**Microtubule-associated protein RP/EB family member 3 (Mapre3) in Mus musculus**

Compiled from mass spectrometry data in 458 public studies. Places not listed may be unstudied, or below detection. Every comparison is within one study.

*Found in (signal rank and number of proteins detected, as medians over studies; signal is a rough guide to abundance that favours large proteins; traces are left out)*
corpus callosum  no. 310 of 5100 (2 studies, 200 to 420)
midbrain  no. 330 of 5100 (1 study)
striatum  no. 330 of 4700 (11 studies, middle half 280 to 530)
hypothalamus  no. 330 of 3900 (9 studies, middle half 290 to 330)
ventral tegmental area  no. 310 of 3200 (1 study)
prefrontal cortex  no. 410 of 5600 (4 studies, 380 to 3800)
spinal cord  no. 330 of 3300 (6 studies, 210 to 940)
frontal cortex  no. 380 of 4200 (3 studies, 180 to 450)
hippocampus  no. 400 of 4000 (48 studies, middle half 320 to 500)
dentate gyrus  no. 390 of 3800 (2 studies, 350 to 430)
hippocampal neurons  no. 550 of 7300 (2 studies, 400 to 690)
brain  no. 450 of 4400 (46 studies, middle half 340 to 650)
thalamus  no. 490 of 5200 (2 studies, 430 to 550)
motor cortex  no. 310 of 2100 (1 study)
cerebral cortex  no. 460 of 4400 (16 studies, middle half 430 to 950)
forebrain excitatory neurons  no. 480 of 4700 (1 study)
olfactory bulb  no. 460 of 3600 (3 studies, 210 to 1300)
primary neurons  no. 740 of 9200 (1 study)
neural retina  no. 610 of 6200 (2 studies, 510 to 720)
cerebellum  no. 490 of 3500 (12 studies, middle half 360 to 770)
medial prefrontal cortex  no. 420 of 2400 (1 study)
cortex  no. 520 of 3400 (4 studies, 390 to 580)
brainstem  no. 640 of 5000 (2 studies, 420 to 850)
nucleus accumbens  no. 400 of 1700 (4 studies, 190 to 570)
dentate gyrus granule cell layer  no. 600 of 3700 (1 study)
hippocampal CA pyramidal cell layer  no. 610 of 3800 (1 study)
retina  no. 590 of 3000 (16 studies, middle half 450 to 710)
dorsal root ganglion  no. 990 of 7900 (3 studies, 950 to 1500)
rod photoreceptors  no. 360 of 1100 (1 study)
circle of Willis  no. 720 of 4000 (1 study)
ventral mesencephalon  no. 440 of 1500 (1 study)
sciatic nerve  no. 920 of 5500 (6 studies, 330 to 1100)
medial forebrain bundle  no. 500 of 1500 (1 study)
muscle  no. 790 of 3500 (1 study)
kidney glomerulus  no. 1300 of 8800 (1 study)
forebrain  no. 980 of 4700 (2 studies, 330 to 1600)
caudate putamen  no. 560 of 1500 (1 study)
peripheral nerve  no. 820 of 2900 (1 study)
cortico-hippocampal neurons  no. 940 of 3800 (1 study)
cortical neurons  no. 1100 of 5200 (8 studies, middle half 550 to 1400)
glomerulus  no. 1400 of 7400 (2 studies, 940 to 1800)
round spermatids  no. 1300 of 6100 (2 studies, 1200 to 1400)
C2C12 myotubes  no. 1000 of 3700 (4 studies, 800 to 2300)
right atrium  no. 1300 of 5500 (2 studies, 690 to 1800)
left atrium  no. 1200 of 5300 (2 studies, 700 to 1800)
mixed forebrain culture  no. 1000 of 3300 (1 study)
gastrocnemius muscle  no. 1000 of 3400 (4 studies, 740 to 1200)
muscle stem cells  no. 1400 of 5900 (2 studies, 970 to 1700)
pancreatic islets  no. 1400 of 5900 (5 studies, 660 to 1800)
muscle-tendon junction  no. 1100 of 3400 (1 study)
podocytes  no. 1600 of 7400 (1 study)
Purkinje cells  no. 970 of 2600 (1 study)
skeletal muscle  no. 1100 of 3500 (12 studies, middle half 940 to 1200)
kidney tubules  no. 1500 of 6100 (2 studies, 1400 to 1600)
testis  no. 1500 of 5500 (8 studies, middle half 1100 to 1600)
embryonic cerebral cortex  no. 1600 of 6200 (2 studies, 640 to 2500)
thoracic aorta  no. 1800 of 7900 (1 study)
cone photoreceptors  no. 700 of 1100 (1 study)
cultured hippocampal neurons  no. 1500 of 4400 (1 study)
pancreatic epithelial cells  no. 1600 of 5400 (1 study)
reticulocytes  no. 1000 of 2000 (1 study)
tibialis anterior muscle  no. 1000 of 2000 (3 studies, 610 to 1200)
right ventricle  no. 1600 of 4900 (3 studies, 980 to 1600)
left ventricle  no. 1600 of 4900 (4 studies, 900 to 1800)
alveolar type 2 cells  no. 1400 of 3700 (1 study)
cortical neurons (Mus musculus with West Nile virus)  no. 1600 of 4800 (1 study)
tenocytes  no. 1900 of 6200 (1 study)
suprachiasmatic nucleus  no. 950 of 1500 (1 study)
bEnd.3 cells  no. 1800 of 5300 (2 studies, 1300 to 2200)
NCU10K cells  no. 1500 of 3600 (1 study)
thymus  no. 2300 of 7900 (2 studies, 1400 to 3200)
glomeruli  no. 2500 of 9700 (1 study)
granulosa cells  no. 1500 of 3200 (1 study)
heart  no. 1800 of 4600 (18 studies, middle half 1400 to 2300)
GT1-7 cells  no. 1600 of 3700 (1 study)
quadriceps muscle  no. 1500 of 3100 (3 studies, 1000 to 1600)
cortical cultures  no. 1700 of 4200 (1 study)
bone marrow-derived macrophages  no. 2200 of 6500 (3 studies, 1800 to 5000)
epididymal white adipose tissue  no. 2100 of 6200 (3 studies, 1500 to 3500)
stomach  no. 2400 of 8000 (2 studies, 1900 to 2900)
intestine  no. 2400 of 7600 (3 studies, 2100 to 3600)
astrocytes  no. 2300 of 6800 (2 studies, 1200 to 3300)
subcutaneous white adipose tissue  no. 2300 of 6900 (2 studies, 1400 to 3100)
lens fiber cells  no. 1300 of 2300 (1 study)
hippocampal slice culture  no. 1200 of 1800 (1 study)
brain endothelial cells  no. 1900 of 4900 (4 studies, 1400 to 2300)
liver sinusoidal endothelial cells  no. 2200 of 6500 (1 study)
colon  no. 2600 of 8200 (4 studies, 1300 to 3600)
C2C12 cells  no. 2200 of 6100 (2 studies, 1400 to 3000)
MIN6 cells  no. 2100 of 5600 (2 studies, 1600 to 2700)
cardiomyocytes  no. 2200 of 5800 (2 studies, 1400 to 3000)
cortical cultures (Mus musculus with Human alphaherpesvirus 1)  no. 1800 of 4100 (1 study)
soleus muscle  no. 2000 of 4900 (4 studies, 630 to 2400)
embryo head  no. 2500 of 7400 (1 study)
lung  no. 2200 of 5700 (17 studies, middle half 1600 to 2500)
reprogrammed hepatocytes  no. 1900 of 3800 (1 study)
lung fibroblasts  no. 2500 of 7100 (1 study)
neocortex  no. 2200 of 5100 (1 study)
inhibitory forebrain neurons  no. 1900 of 3800 (1 study)
aortic root  no. 1500 of 2400 (1 study)
kidney  no. 2500 of 6000 (13 studies, middle half 2000 to 2800)
rectus femoris muscle  no. 1600 of 2700 (1 study)
calvarial osteoblasts  no. 2200 of 4800 (1 study)
spinal cord stem cell cultures  no. 2300 of 4900 (1 study)
aorta  no. 2200 of 4400 (3 studies, 1900 to 3000)
primary hepatocytes  no. 2300 of 4900 (2 studies, 1700 to 2800)
heart left ventricle  no. 2200 of 4700 (2 studies, 1600 to 2800)
mIMCD3 cells  no. 2400 of 5400 (1 study)
superior mesenteric artery  no. 1600 of 2400 (1 study)
paw skin  no. 2800 of 6900 (2 studies)
liver  no. 2500 of 5700 (42 studies, middle half 2100 to 3400)
cortical astrocytes  no. 2800 of 6500 (1 study)
primary myoblasts  no. 2700 of 6000 (1 study)
brown adipose tissue  no. 2400 of 4700 (7 studies, 2100 to 3000)
tendon  no. 2100 of 3600 (1 study)
hepatocytes  no. 2600 of 5300 (4 studies, 730 to 3800)
cultured microglia  no. 3100 of 7000 (1 study)
ovary  no. 3000 of 6900 (2 studies, 2300 to 3800)
B16-F10 cells  no. 3200 of 7400 (1 study)
diaphragm  no. 2900 of 6100 (1 study)
colon (Mus musculus with Citrobacter rodentium)  no. 2600 of 4700 (1 study)
NIH-3T3 cells  no. 2900 of 5700 (3 studies, 2800 to 3500)
nucleus pulposus  no. 2500 of 4300 (1 study)
cecum  no. 2500 of 4200 (1 study)
adipose tissue  no. 3200 of 6500 (1 study)
LM3 cells  no. 3000 of 5800 (1 study)
iKras PDAC cells  no. 2800 of 5100 (1 study)
alveolar macrophages  no. 2600 of 4000 (1 study)
submandibular gland  no. 2500 of 3900 (1 study)
embryonic fibroblasts  no. 3400 of 6800 (14 studies, middle half 2600 to 3800)
LLC cells  no. 3100 of 5500 (1 study)
pancreas  no. 3600 of 7400 (2 studies, 3500 to 3800)
spermatocytes  no. 3600 of 7000 (1 study)
spinal cord neural stem cells  no. 3200 of 5400 (1 study)
sublingual gland  no. 2700 of 3900 (1 study)
pancreatic cancer cells  no. 3700 of 7100 (1 study)
microglia  no. 3400 of 6100 (6 studies, 2100 to 4500)
NSC-34 cells  no. 3500 of 6300 (1 study)
jejunum  no. 3900 of 7600 (2 studies, 1800 to 6000)
intestinal crypts  no. 2800 of 4100 (1 study)
CD8+ T cells  no. 3900 of 7700 (4 studies, 2700 to 5100)
peritoneal macrophages  no. 3700 of 6800 (1 study)
cancer-associated fibroblasts  no. 3500 of 5500 (1 study)
visceral adipose tissue  no. 4400 of 8700 (1 study)
E0771 cells  no. 3800 of 6000 (1 study)
subcutaneous adipose tissue  no. 4600 of 8700 (1 study)
lung tumor  no. 3800 of 5500 (1 study)
fibroblasts  no. 4500 of 7900 (1 study)
spleen  no. 4800 of 8300 (5 studies, 3200 to 6100)
gonadal white adipocytes  no. 4600 of 7600 (1 study)
spermatogonia  no. 4500 of 7300 (1 study)
MH22a cells  no. 4400 of 6300 (1 study)
hepatoma cells  no. 5200 of 8600 (1 study)
mammary xenograft tumor (Homo sapiens with Mus musculus)  no. 5100 of 8300 (1 study)
posterior presomitic mesoderm  no. 5300 of 7800 (1 study)

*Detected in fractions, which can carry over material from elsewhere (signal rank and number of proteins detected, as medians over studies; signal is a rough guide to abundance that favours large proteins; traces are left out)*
cerebral cortex, cytosol  no. 270 of 8200 (1 study)
hippocampus, cytosol  no. 270 of 7800 (1 study)
brain, synaptoneurosomes  no. 370 of 4300 (1 study)
inferior colliculus, synaptosome-enriched P2 fraction  no. 400 of 4700 (1 study)
retina outer nuclear layer, outer nuclear layer  no. 350 of 3200 (1 study)
cerebral cortex, synaptosomes  no. 530 of 6400 (2 studies, 460 to 600)
striatum, synaptosomes  no. 610 of 7800 (1 study)
brain, synaptic vesicles  no. 430 of 3100 (1 study)
hippocampus, synaptosomes  no. 580 of 4800 (5 studies, 280 to 770)
8661 pancreatic cancer cells, culture medium  no. 440 of 2600 (1 study)
brain, synaptosomes  no. 380 of 1800 (1 study)
cortical neurons, membranes  no. 410 of 2100 (1 study)
synaptosomes  no. 430 of 2300 (2 studies, 410 to 450)
liver, extracellular matrix  no. 490 of 2800 (1 study)
brain and spinal cord, myelin  no. 630 of 4400 (1 study)
retina, membranes  no. 620 of 4200 (1 study)
gastrocnemius muscle, soluble fraction  no. 630 of 4300 (1 study)
retina photoreceptor segments, photoreceptor segments  no. 540 of 3000 (1 study)
striatum synaptosomes, synaptosomes  no. 510 of 2500 (1 study)
hippocampus, soluble fraction  no. 400 of 1500 (1 study)
hippocampus, FACS-sorted mossy fiber synaptosomes  no. 570 of 2400 (1 study)
striatum, synaptic membranes  no. 620 of 2400 (1 study)
cerebral cortex, synaptoneurosomes  no. 940 of 5500 (2 studies, 520 to 1400)
brain, mitochondria  no. 670 of 2700 (2 studies, 590 to 750)
hippocampus, P2 membrane fraction  no. 690 of 2900 (1 study)
brain, membranes  no. 770 of 3400 (3 studies, 210 to 1100)
brain, extracellular vesicles  no. 710 of 2900 (2 studies, 470 to 960)
bone marrow neutrophils, neutrophil extracellular traps (Mus musculus with SFTS virus)  no. 890 of 4200 (1 study)
spinal cord, insoluble fraction  no. 860 of 3800 (1 study)
brain, nucleus  no. 850 of 3100 (1 study)

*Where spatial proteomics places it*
cytoplasm  liver

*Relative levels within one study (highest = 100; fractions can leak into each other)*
telencephalon 100, cerebellum 64, lung 64, skeletal muscle 52, down to liver 42
brain 100, kidney 14, liver 13
skeletal muscle 100, muscle-tendon junction 66, tendon 20
cultured microglia 100, microglia 85, BV-2 cells 4
brain 100, liver 22, kidney 21
brain 100, skeletal muscle 39, lung 15, large intestine 12, down to spleen 9
dorsal spinal cord 100, sciatic nerve 32, dorsal root ganglion 31, paw skin 8
fractions of neural stem cells: cytosol 100, whole 75, nucleus 34

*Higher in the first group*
Compound 27 Elovl1 inhibitor (7 days) vs vehicle — membrane fraction of bone marrow cells from INR leukemic mice co-cultured with bone marrow endothelial cells — 1.6-fold (n=3)
4 weeks vs 1 week of age — brain of C57BL/6J mice — 2.4-fold (n=9)
Cstb knockout vs wild type — cerebellar synaptosomes of postnatal day 14 mice — 1.6-fold (n=5)
Clpp knockout plus Lonp1 knockdown vs control — immortalized mouse embryonic fibroblasts — quantified only in CLPP KO + LONP1 KD (n=3)
Lonp1 siRNA knockdown vs non-targeting siRNA, both in Clpp knockout cells — immortalized mouse embryonic fibroblasts — quantified only in CLPP KO + LONP1 KD (n=3)
4 weeks vs 1 week of age — liver of C57BL/6J mice — 2.2-fold (n=10)
hepatocyte Tsc1 knockout with RagA GTP vs wild type — livers of adult female mice after 24 h fasting — 1.3-fold (n=4)
hepatocyte-specific Atg7 knockout vs control — cytoplasmic fraction of livers from 3-month-old C57BL/6 mice — 3.2-fold
hepatocyte Atg7 knockout with p62 S351A vs control — cytoplasmic fraction of livers from 3-month-old C57BL/6 mice — 2.5-fold
hepatocyte Atg7 knockout with p62 T352A vs control — cytoplasmic fraction of livers from 3-month-old C57BL/6 mice — 1.5-fold
IgE and IL-4 vs untreated — cultured primary mouse mast cells — 1.5-fold (n=4)
E15.5 vs E14 — neocortex lysate of CD-1 mice — 2.2-fold (n=3)
Ube2h conditional knockout (Vav1-Cre) vs wild type — sorted blood reticulocytes of mice — 1.3-fold (n=3)
early pachytene vs zygotene spermatocytes — sorted male germ cells from mouse testis — 1.9-fold (n=3)
4 weeks vs 1 week of age — spleen of C57BL/6J mice — 1.6-fold (n=10)
cold (5 °C) vs thermoneutral (30 °C), 3 weeks — subcutaneous white adipose tissue of male C57BL/6J mice — 1.6-fold (n=5)

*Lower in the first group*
trametinib plus nintedanib (3 days) vs untreated — secreted proteins in concentrated culture supernatant of mouse 9091 pancreatic cancer cells — 2.1-fold (n=3)
high-fat diet vs normal chow diet — aorta arch of adult male Ldlr-/- mice — 3.5-fold (n=5)
sorafenib vs DMSO — C2C12 mouse myotubes — 1.6-fold (n=3)
CD3/CD28 stimulation for 48 h vs not stimulated, Foxk1 knockout — CD8+ T cells from wild-type mice — quantified only in KO unstimulated (n=4)
COX10 knockout vs wild type — gastrocnemius muscle of adult male mice — 1.6-fold (n=3)
wild-type Citrobacter rodentium infection vs uninfected — intestinal epithelial cells isolated from the colon of mice — 1.8-fold (n=2)
liver-specific Lonp1 knockout vs wild type — liver of mice — 1.8-fold (n=3)
p62 T352A knock-in vs p62 wild type, both with hepatocyte Atg7 knockout — cytoplasmic fraction of livers from 3-month-old C57BL/6 mice — 2.1-fold
Mfn2 knockout vs control, at 8 weeks — YFP-high sorted Purkinje neurons of mice — 1.7-fold (n=3)
rd10 retinal degeneration vs wild type — retinas of young adult C57BL/6J mice raised in the dark until P28 then in cyclic light — 1.7-fold (n=6)
glutamatergic neuron-specific Fbxo7 knockout vs wild type — synaptic membrane fraction from striatum of mice — 1.5-fold (n=3)
human aromatase overexpression (AROM+) vs wild type — testis of 11-month-old male mice — 2-fold (n=3)
Mov10l1 conditional knockout vs littermate control — testes of adult mice — 4.8-fold (n=5)

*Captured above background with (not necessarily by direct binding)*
anti-RBM5 mouse antibody pull-down vs no-antibody control, R6/2 model — brain tissue of wild-type and R6/2 Huntington's disease model mice, co-immunoprecipitation — quantified only in HD RBM5 mouse Ab (n=4)
APEX2 labeling vs APEX2-negative control — streptavidin pull-downs from medial forebrain bundle of adult mice with APEX2 expressed in dopaminergic neurons — 9.1-fold (n=4)
wild-type Cplx4 peptide pull-down vs SNARE-binding-deficient mutant Cplx4 peptide pull-down — Cplx4 peptide affinity purifications from detergent extracts of adult mouse retina — 3.1-fold (n=6, technical repeats)
APEX2 labeling vs APEX2-negative control — streptavidin pull-downs from striatum of adult mice with APEX2 expressed in dopaminergic neurons — 17-fold (n=4)
APEX2 labeling vs APEX2-negative control — streptavidin pull-downs from ventral midbrain of adult mice with APEX2 expressed in dopaminergic neurons — 12-fold (n=4)

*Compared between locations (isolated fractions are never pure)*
isolated brain endothelial cells vs full brain tissue — Mus musculus — 7.8-fold lower (n=4)
cerebellum vs hippocampus, males — Mus musculus synaptic membranes — 1.6-fold higher (n=4)
dorsal spinal cord vs dorsal root ganglia — Mus musculus — 3.2-fold higher (n=6)
kidney vs brain — Mus musculus — 7.1-fold lower (n=2)
kidney vs brain — Mus musculus — 4.7-fold lower (n=2)
kidney vs liver, ZT4 — Mus musculus nuclear extract — 2.2-fold higher (n=3)
liver vs brain — Mus musculus — 7.7-fold lower (n=2)
liver vs brain — Mus musculus — 4.6-fold lower (n=2)
nucleus vs whole cell input — mouse neural stem cells — 2-fold lower (n=4)
nucleus vs cytosol — mouse neural stem cells — 2.8-fold lower (n=4)
podocytes vs endothelial cells — Mus musculus — 1.5-fold higher (n=5)
tendon vs central muscle — soleus muscle of mice, dissected into parts — 4-fold lower (n=4)
tendon vs muscle-tendon junction — soleus muscle of mice, dissected into parts — 3.1-fold lower (n=4)

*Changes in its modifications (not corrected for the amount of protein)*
S176 phosphorylation (Q6PER3): HBSS starvation (1 h) vs fed DMEM, in ULK1-re-expressing cells — ULK1/ULK2 double knockout mouse embryonic fibroblasts — 2.6-fold lower (n=5)
S176 phosphorylation (Q6PER3): norepinephrine (30 min) vs untreated — isolated pancreatic islets of mice — 1.5-fold lower (n=3)